== AXL proximity partners in human H1299 lung cancer cells by BioID: induced bait with biotin versus biotin alone ==

AXL is a receptor tyrosine kinase of the TAM family that is often overexpressed in non-small cell lung cancer and linked to cell migration and drug resistance. Here, H1299 lung carcinoma cells carry a doxycycline-inducible AXL fused to the promiscuous biotin ligase BirA*. Once induced and given biotin, the fusion biotinylates proteins within a few nanometres, and these are captured on NeutrAvidin beads. The comparison is with cells given biotin but no doxycycline, so the bait is not expressed.

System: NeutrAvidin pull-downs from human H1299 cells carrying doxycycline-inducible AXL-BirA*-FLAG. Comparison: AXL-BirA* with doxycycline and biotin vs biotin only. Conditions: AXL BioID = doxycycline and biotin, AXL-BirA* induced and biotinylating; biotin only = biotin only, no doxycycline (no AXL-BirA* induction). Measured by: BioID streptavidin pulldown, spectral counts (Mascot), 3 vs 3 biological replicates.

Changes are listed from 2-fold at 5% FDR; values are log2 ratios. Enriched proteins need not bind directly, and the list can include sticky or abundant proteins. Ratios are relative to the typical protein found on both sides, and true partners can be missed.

Of 613 proteins tested, 36 were enriched.

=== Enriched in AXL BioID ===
Gene	Description	Log2 fold change	Same direction in
UBA52/RPS27A/UBB/…	Ubiquitin-ribosomal protein eL40 fusion protein	+4.5	3/3
EGFR	Epidermal growth factor receptor	+3.4	3/3
TMPO	Lamina-associated polypeptide 2, isoforms beta/gamma	+3.3	3/3

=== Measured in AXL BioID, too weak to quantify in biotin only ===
Gene	Description	Replicates detected
AHNAK	Neuroblast differentiation-associated protein AHNAK	3/3
FLNA	Filamin-A	3/3
AXL	Tyrosine-protein kinase receptor UFO	3/3
ERBIN	Erbin	3/3
EPB41L2	Band 4.1-like protein 2	3/3
AFDN	Afadin	3/3
WWOX	WW domain-containing oxidoreductase	3/3
UTRN	Utrophin	3/3
SCRIB	Protein scribble homolog	3/3
ITGB1	Integrin beta-1	3/3
HSP90AB1	Heat shock protein HSP 90-beta	3/3
SLC3A2	Amino acid transporter heavy chain SLC3A2	3/3
EPB41	Protein 4.1	3/3
ESYT1	Extended synaptotagmin-1	3/3
ITGA2	Integrin alpha-2	3/3
HSPA5	Endoplasmic reticulum chaperone BiP	3/3
EFR3A	Protein EFR3 homolog A	3/3
EPB41L5	Band 4.1-like protein 5	3/3
SNX1	Sorting nexin-1	3/3
COPG2	Coatomer subunit gamma-2	3/3
EPS15L1	Epidermal growth factor receptor substrate 15-like 1	3/3
SLC1A5	Neutral amino acid transporter B(0)	3/3
ALDH3A2	Aldehyde dehydrogenase family 3 member A2	3/3
CTTN	Src substrate cortactin	3/3
NUMB	Protein numb homolog	3/3
AKAP12	A-kinase anchor protein 12	3/3
EPHA2	Ephrin type-A receptor 2	3/3
EMD	Emerin	3/3
ZC3HAV1	Zinc finger CCCH-type antiviral protein 1	3/3
RTN4	Reticulon-4	3/3
CCT8	T-complex protein 1 subunit theta	3/3
FASN	Fatty acid synthase	3/3
TEX264	Testis-expressed protein 264	3/3

The enriched proteins are dominated by plasma-membrane and cortical components: EGFR, integrin beta-1, the amino acid transporters SLC3A2 and SLC1A5, and the polarity and junction scaffolds ERBIN, SCRIB and afadin. Protein 4.1 family members and filamin-A, which anchor the membrane to actin, point to a cell-adhesion and migration neighbourhood. Proximity labelling marks neighbours rather than only direct binders, and AXL itself is captured through self-biotinylation of the bait.